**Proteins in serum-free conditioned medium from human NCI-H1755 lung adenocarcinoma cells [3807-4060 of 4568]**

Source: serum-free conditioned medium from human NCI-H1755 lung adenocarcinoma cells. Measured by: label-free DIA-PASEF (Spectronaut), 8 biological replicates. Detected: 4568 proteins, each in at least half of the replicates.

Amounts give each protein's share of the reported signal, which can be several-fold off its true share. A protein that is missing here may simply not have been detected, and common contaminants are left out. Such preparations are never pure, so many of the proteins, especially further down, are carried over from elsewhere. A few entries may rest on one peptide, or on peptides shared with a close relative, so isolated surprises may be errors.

rank	gene	name	abundance (ppm)	found_in
3807	TOE1	Target of EGR1 protein 1	12	6/8
3808	SNX8	Sorting nexin-8	12	6/8
3809	CRISPLD1	Cysteine-rich secretory protein LCCL domain-containing 1	12	8/8
3810	YES1	Tyrosine-protein kinase Yes	11	6/8
3811	MYO6	Unconventional myosin-VI	11	8/8
3812	LMTK2	Serine/threonine-protein kinase LMTK2	11	5/8
3813	RPS6KA1	Ribosomal protein S6 kinase alpha-1	11	6/8
3814	TACC1	Transforming acidic coiled-coil-containing protein 1	11	8/8
3815	NPC1	NPC intracellular cholesterol transporter 1	11	6/8
3816	ATE1	Arginyl-tRNA--protein transferase 1	11	6/8
3817	CNOT11	CCR4-NOT transcription complex subunit 11	11	6/8
3818	LTN1	E3 ubiquitin-protein ligase listerin	11	7/8
3819	ANAPC7	Anaphase-promoting complex subunit 7	11	8/8
3820	NXPE3	NXPE family member 3	11	6/8
3821	ZC3HAV1L	Zinc finger CCCH-type antiviral protein 1-like	11	7/8
3822	HDDC2	5'-deoxynucleotidase HDDC2	11	8/8
3823	MLYCD	Malonyl-CoA decarboxylase, mitochondrial	11	6/8
3824	RPP14	Ribonuclease P protein subunit p14	11	5/8
3825	IMPACT	Protein IMPACT	11	6/8
3826	BTN2A1/BTN2A2	Butyrophilin subfamily 2 member A1	11	8/8
3827	CHP1	Calcineurin B homologous protein 1	11	5/8
3828	REEP5	Receptor expression-enhancing protein 5	11	5/8
3829	SPECC1	Cytospin-B	11	7/8
3830	RBM4	RNA-binding protein 4	11	8/8
3831	DBR1	Lariat debranching enzyme	11	4/8
3832	SETD3	Actin-histidine N-methyltransferase	11	8/8
3833	RWDD1	RWD domain-containing protein 1	11	6/8
3834	ECE1	Endothelin-converting enzyme 1	11	8/8
3835	ENTPD6	Ectonucleoside triphosphate diphosphohydrolase 6	11	8/8
3836	DDX47	Probable ATP-dependent RNA helicase DDX47	11	7/8
3837	LRP6	Low-density lipoprotein receptor-related protein 6	11	6/8
3838	DNAJC21	DnaJ homolog subfamily C member 21	11	6/8
3839	Q6ZSR9	Uncharacterized protein FLJ45252	11	6/8
3840	ADAM23	Disintegrin and metalloproteinase domain-containing protein 23	11	5/8
3841	GALK2	N-acetylgalactosamine kinase	11	8/8
3842	LLPH	Protein LLP homolog	11	8/8
3843	PARVB	Beta-parvin	11	6/8
3844	GABPB1	GA-binding protein subunit beta-1	11	5/8
3845	SEC61B	Protein transport protein Sec61 subunit beta	11	6/8
3846	OCLN	Occludin	11	8/8
3847	HSCB	Iron-sulfur cluster co-chaperone protein HscB	11	8/8
3848	ABL1	Tyrosine-protein kinase ABL1	11	6/8
3849	CDCA3	Cell division cycle-associated protein 3	11	7/8
3850	PHB2	Prohibitin-2	11	8/8
3851	AIFM2	Ferroptosis suppressor protein 1	11	5/8
3852	PRPF39	Pre-mRNA-processing factor 39	11	5/8
3853	ATF7	Cyclic AMP-dependent transcription factor ATF-7	11	5/8
3854	PANK2	Pantothenate kinase 2, mitochondrial	11	7/8
3855	CTSO	Cathepsin O	11	8/8
3856	AZGP1	Zinc-alpha-2-glycoprotein	11	7/8
3857	ANKRD17	Ankyrin repeat domain-containing protein 17	11	6/8
3858	PPFIA1	Liprin-alpha-1	11	7/8
3859	OXSM	3-oxoacyl-[acyl-carrier-protein] synthase, mitochondrial	11	7/8
3860	ACVR1	Activin receptor type-1	11	5/8
3861	WAPL	Wings apart-like protein homolog	11	8/8
3862	TCEAL1	Transcription elongation factor A protein-like 1	11	4/8
3863	NFS1	Cysteine desulfurase	11	6/8
3864	FERMT3	Fermitin family homolog 3	11	6/8
3865	BLOC1S1	Biogenesis of lysosome-related organelles complex 1 subunit 1	11	5/8
3866	B4GALT3	Beta-1,4-galactosyltransferase 3	11	6/8
3867	WDR3	WD repeat-containing protein 3	11	6/8
3868	IGFBP5	Insulin-like growth factor-binding protein 5	11	5/8
3869	TAF5	Transcription initiation factor TFIID subunit 5	11	6/8
3870	LGI3	Leucine-rich repeat LGI family member 3	11	5/8
3871	ELFN2	Protein phosphatase 1 regulatory subunit 29	11	4/8
3872	TMEM266	Transmembrane protein 266	11	4/8
3873	A4GALT	Lactosylceramide 4-alpha-galactosyltransferase	11	5/8
3874	CBLL1	E3 ubiquitin-protein ligase Hakai	11	5/8
3875	ARFGEF1	Brefeldin A-inhibited guanine nucleotide-exchange protein 1	11	8/8
3876	TARBP2	RISC-loading complex subunit TARBP2	11	4/8
3877	MATN2	Matrilin-2	11	8/8
3878	SLC25A6	ADP/ATP translocase 3	11	5/8
3879	SH2D4A	SH2 domain-containing protein 4A	11	7/8
3880	SDE2	Splicing regulator SDE2	11	6/8
3881	IREB2	Iron-responsive element-binding protein 2	11	6/8
3882	ERCC6L	DNA excision repair protein ERCC-6-like	11	6/8
3883	CBX8	Chromobox protein homolog 8	10	5/8
3884	PLXDC2	Plexin domain-containing protein 2	10	8/8
3885	H1-0	Histone H1.0	10	6/8
3886	STK10	Serine/threonine-protein kinase 10	10	5/8
3887	MAPKAPK3	MAP kinase-activated protein kinase 3	10	8/8
3888	LGMN	Legumain	10	8/8
3889	GAL	Galanin peptides	10	4/8
3890	ARHGEF5	Rho guanine nucleotide exchange factor 5	10	4/8
3891	D2HGDH	D-2-hydroxyglutarate dehydrogenase, mitochondrial	10	4/8
3892	PXK	PX domain-containing protein kinase-like protein	10	4/8
3893	CTNND1	Catenin delta-1	10	6/8
3894	GPN2	GPN-loop GTPase 2	10	6/8
3895	SYNM	Synemin	10	7/8
3896	CARMIL1	F-actin-uncapping protein LRRC16A	10	5/8
3897	MLKL	Mixed lineage kinase domain-like protein	10	6/8
3898	APLP1	Amyloid beta precursor like protein 1	10	5/8
3899	TNFRSF1A	Tumor necrosis factor receptor superfamily member 1A	10	6/8
3900	GLCCI1	Glucocorticoid-induced transcript 1 protein	10	7/8
3901	XYLT2	Xylosyltransferase 2	10	5/8
3902	AFAP1L2	Actin filament-associated protein 1-like 2	10	4/8
3903	PCYT1A	Choline-phosphate cytidylyltransferase A	10	6/8
3904	NUP153	Nuclear pore complex protein Nup153	10	8/8
3905	CTSS	Cathepsin S	10	4/8
3906	SH3GLB2	Endophilin-B2	10	6/8
3907	PALM	Paralemmin-1	10	8/8
3908	TSC2	Tuberin	10	7/8
3909	COMMD10	COMM domain-containing protein 10	10	8/8
3910	TXNDC15	Thioredoxin domain-containing protein 15	10	5/8
3911	ATF7IP	Activating transcription factor 7-interacting protein 1	10	4/8
3912	EED	Polycomb protein EED	10	7/8
3913	TRIP13	Pachytene checkpoint protein 2 homolog	10	7/8
3914	GTF3C5	General transcription factor 3C polypeptide 5	10	6/8
3915	SAP18	Histone deacetylase complex subunit SAP18	10	7/8
3916	ANAPC10	Anaphase-promoting complex subunit 10	10	5/8
3917	THOC6	THO complex subunit 6	10	6/8
3918	GMDS	GDP-mannose 4,6 dehydratase	10	8/8
3919	TP53BP2	Apoptosis-stimulating of p53 protein 2	10	7/8
3920	HEATR3	HEAT repeat-containing protein 3	10	5/8
3921	KIFC1	Kinesin-like protein KIFC1	10	8/8
3922	GRK2	Beta-adrenergic receptor kinase 1	10	4/8
3923	MICAL1	[F-actin]-monooxygenase MICAL1	10	5/8
3924	PPP1R21	Protein phosphatase 1 regulatory subunit 21	10	7/8
3925	STAT2	Signal transducer and activator of transcription 2	10	6/8
3926	SCAF11	Protein SCAF11	9.9	7/8
3927	OBSL1	Obscurin-like protein 1	9.9	5/8
3928	DCBLD1	Discoidin, CUB and LCCL domain-containing protein 1	9.9	5/8
3929	ZNHIT6	Box C/D snoRNA protein 1	9.9	8/8
3930	TNXA	Putative tenascin-XA	9.9	5/8
3931	TRAPPC6B	Trafficking protein particle complex subunit 6B	9.9	7/8
3932	VCPIP1	Deubiquitinating protein VCPIP1	9.9	7/8
3933	BMS1	Ribosome biogenesis protein BMS1 homolog	9.8	5/8
3934	SCAMP4	Secretory carrier-associated membrane protein 4	9.8	5/8
3935	CCDC47	PAT complex subunit CCDC47	9.8	7/8
3936	NCEH1	Neutral cholesterol ester hydrolase 1	9.8	6/8
3937	STEEP1	STING ER exit protein	9.8	8/8
3938	PIP4K2C	Phosphatidylinositol 5-phosphate 4-kinase type-2 gamma	9.8	8/8
3939	KIF15	Kinesin-like protein KIF15	9.8	6/8
3940	HOMER3	Homer protein homolog 3	9.8	8/8
3941	SLC9A1	Sodium/hydrogen exchanger 1	9.8	7/8
3942	CUEDC2	CUE domain-containing protein 2	9.7	6/8
3943	LEO1	RNA polymerase-associated protein LEO1	9.7	8/8
3944	MICB	MHC class I polypeptide-related sequence B	9.7	4/8
3945	ZNF609	Zinc finger protein 609	9.7	7/8
3946	FRYL	Protein furry homolog-like	9.7	7/8
3947	SLC22A4	Solute carrier family 22 member 4	9.7	6/8
3948	KNTC1	Kinetochore-associated protein 1	9.7	8/8
3949	ARID2	AT-rich interactive domain-containing protein 2	9.7	6/8
3950	HMMR	Hyaluronan mediated motility receptor	9.7	6/8
3951	EPHX2	Bifunctional epoxide hydrolase 2	9.7	4/8
3952	ITGB3	Integrin beta-3	9.6	5/8
3953	DST	Dystonin	9.6	8/8
3954	BST2	Bone marrow stromal antigen 2	9.6	5/8
3955	JMJD8	JmjC domain-containing protein 8	9.6	7/8
3956	GOLGA4	Golgin subfamily A member 4	9.6	6/8
3957	RABEP1	Rab GTPase-binding effector protein 1	9.6	6/8
3958	CHCHD5	Coiled-coil-helix-coiled-coil-helix domain-containing protein 5	9.6	4/8
3959	CAV2	Caveolin-2	9.6	7/8
3960	UACA	Uveal autoantigen with coiled-coil domains and ankyrin repeats	9.5	6/8
3961	ASAP2	Arf-GAP with SH3 domain, ANK repeat and PH domain-containing protein 2	9.5	5/8
3962	SLC20A2	Sodium-dependent phosphate transporter 2	9.5	6/8
3963	SPOCK1	Testican-1	9.5	6/8
3964	ACBD7	Acyl-CoA-binding domain-containing protein 7	9.5	5/8
3965	UQCRC2	Cytochrome b-c1 complex subunit 2, mitochondrial	9.5	5/8
3966	MKLN1	Muskelin	9.5	6/8
3967	TMEM87A	Transmembrane protein 87A	9.4	4/8
3968	PCDHB8	Protocadherin beta-8	9.4	6/8
3969	MAGI3	Membrane-associated guanylate kinase, WW and PDZ domain-containing protein 3	9.4	4/8
3970	RAD1	Cell cycle checkpoint protein RAD1	9.4	5/8
3971	PPP1R13L	RelA-associated inhibitor	9.4	5/8
3972	ZC3H13	Zinc finger CCCH domain-containing protein 13	9.4	7/8
3973	LYAR	Cell growth-regulating nucleolar protein	9.3	6/8
3974	CDCA5	Sororin	9.3	7/8
3975	TMX2	Thioredoxin-related transmembrane protein 2	9.3	6/8
3976	PDCD1LG2	Programmed cell death 1 ligand 2	9.3	4/8
3977	KBTBD11	Kelch repeat and BTB domain-containing protein 11	9.3	5/8
3978	UBAC1	Ubiquitin-associated domain-containing protein 1	9.3	4/8
3979	JUND	Transcription factor JunD	9.2	5/8
3980	SRGAP1	SLIT-ROBO Rho GTPase-activating protein 1	9.2	6/8
3981	PTPN6	Tyrosine-protein phosphatase non-receptor type 6	9.2	6/8
3982	CORO7	Coronin-7	9.2	6/8
3983	MAX	Protein max	9.2	7/8
3984	TCEAL3	Transcription elongation factor A protein-like 3	9.2	6/8
3985	FNBP4	Formin-binding protein 4	9.2	5/8
3986	FAM161A	Protein FAM161A	9.2	4/8
3987	CLDN4	Claudin-4	9.2	4/8
3988	DHRS4	Dehydrogenase/reductase SDR family member 4	9.2	5/8
3989	UGGT2	UDP-glucose:glycoprotein glucosyltransferase 2	9.1	4/8
3990	EVI2B	Protein EVI2B	9.1	6/8
3991	SFRP4	Secreted frizzled-related protein 4	9.1	4/8
3992	MORF4L1	Mortality factor 4-like protein 1	9.1	5/8
3993	DCAF8	DDB1- and CUL4-associated factor 8	9.1	8/8
3994	RBMXL1	RNA binding motif protein, X-linked-like-1	9.1	5/8
3995	GABARAP	Gamma-aminobutyric acid receptor-associated protein	9.1	6/8
3996	CTDP1	RNA polymerase II subunit A C-terminal domain phosphatase	9.1	5/8
3997	BCL9	B-cell CLL/lymphoma 9 protein	9	7/8
3998	NOC3L	Nucleolar complex protein 3 homolog	9	5/8
3999	PRKCI	Protein kinase C iota type	9	8/8
4000	CDC26	Anaphase-promoting complex subunit CDC26	9	5/8
4001	YIPF6	Protein YIPF6	9	4/8
4002	RBM7	RNA-binding protein 7	9	5/8
4003	POLR2C	DNA-directed RNA polymerase II subunit RPB3	9	5/8
4004	PHRF1	PHD and RING finger domain-containing protein 1	9	5/8
4005	CCNH	Cyclin-H	9	5/8
4006	CMSS1	Protein CMSS1	9	7/8
4007	ERCC5	DNA excision repair protein ERCC-5	9	7/8
4008	MRPS11	Small ribosomal subunit protein uS11m	9	4/8
4009	KNSTRN	Small kinetochore-associated protein	9	6/8
4010	EXOC4	Exocyst complex component 4	8.9	7/8
4011	NDUFA5	NADH dehydrogenase [ubiquinone] 1 alpha subcomplex subunit 5	8.9	5/8
4012	EGLN1	Egl nine homolog 1	8.9	6/8
4013	TXLNG	Gamma-taxilin	8.9	6/8
4014	BAG4	BAG family molecular chaperone regulator 4	8.9	5/8
4015	SERPINA3	Alpha-1-antichymotrypsin	8.9	4/8
4016	MYO1E	Unconventional myosin-Ie	8.9	6/8
4017	CMTR1	Cap-specific mRNA (nucleoside-2'-O-)-methyltransferase 1	8.8	6/8
4018	IRF3	Interferon regulatory factor 3	8.8	5/8
4019	BCR	Breakpoint cluster region protein	8.8	6/8
4020	LRWD1	Leucine-rich repeat and WD repeat-containing protein 1	8.8	8/8
4021	NEDD1	Protein NEDD1	8.8	8/8
4022	TCF20	Transcription factor 20	8.8	5/8
4023	CEP43	Centrosomal protein 43	8.7	8/8
4024	EHBP1	EH domain-binding protein 1	8.7	8/8
4025	TRIP4	Activating signal cointegrator 1	8.7	5/8
4026	UBE2Q1	Ubiquitin-conjugating enzyme E2 Q1	8.7	5/8
4027	GNG5	Guanine nucleotide-binding protein G(I)/G(S)/G(O) subunit gamma-5	8.7	6/8
4028	BARGIN	Bargin	8.7	5/8
4029	TMA16	Translation machinery-associated protein 16	8.7	5/8
4030	SDF2	Stromal cell-derived factor 2	8.7	8/8
4031	SHBG	Sex hormone-binding globulin	8.7	5/8
4032	ATP6V0D1	V-type proton ATPase subunit d 1	8.7	8/8
4033	TAF8	Transcription initiation factor TFIID subunit 8	8.6	7/8
4034	CGN	Cingulin	8.6	5/8
4035	MAP2K3	Dual specificity mitogen-activated protein kinase kinase 3	8.6	5/8
4036	GXYLT1	Glucoside xylosyltransferase 1	8.6	5/8
4037	ISY1	Pre-mRNA-splicing factor ISY1 homolog	8.6	6/8
4038	TRIO	Triple functional domain protein	8.6	5/8
4039	ANG	Angiogenin	8.6	5/8
4040	CFAP36	Cilia- and flagella-associated protein 36	8.6	7/8
4041	CENPH	Centromere protein H	8.6	5/8
4042	NACC1	Nucleus accumbens-associated protein 1	8.6	5/8
4043	LRRC20	Leucine-rich repeat-containing protein 20	8.5	4/8
4044	MRPS22	Small ribosomal subunit protein mS22	8.5	5/8
4045	PCDH7	Protocadherin-7	8.5	4/8
4046	SMARCD1	SWI/SNF-related matrix-associated actin-dependent regulator of chromatin subfamily D member 1	8.5	6/8
4047	WDR11	WD repeat-containing protein 11	8.4	5/8
4048	YIPF5	Protein YIPF5	8.4	5/8
4049	ERI1	3'-5' exoribonuclease 1	8.4	4/8
4050	BCKDK	Branched-chain alpha-ketoacid dehydrogenase kinase	8.4	7/8
4051	CGREF1	Cell growth regulator with EF hand domain protein 1	8.4	6/8
4052	ZNRF2	E3 ubiquitin-protein ligase ZNRF2	8.3	5/8
4053	RBM15	RNA-binding protein 15	8.3	7/8
4054	HINT3	Adenosine 5'-monophosphoramidase HINT3	8.3	6/8
4055	GINS3	DNA replication complex GINS protein PSF3	8.3	7/8
4056	MRPS18B	Small ribosomal subunit protein mS40	8.3	6/8
4057	NOL10	Nucleolar protein 10	8.3	4/8
4058	CDC42EP4	Cdc42 effector protein 4	8.3	6/8
4059	B3GNT9	UDP-GlcNAc:betaGal beta-1,3-N-acetylglucosaminyltransferase 9	8.2	5/8
4060	TAF6L	TAF6-like RNA polymerase II p300/CBP-associated factor-associated factor 65 kDa subunit 6L	8.2	6/8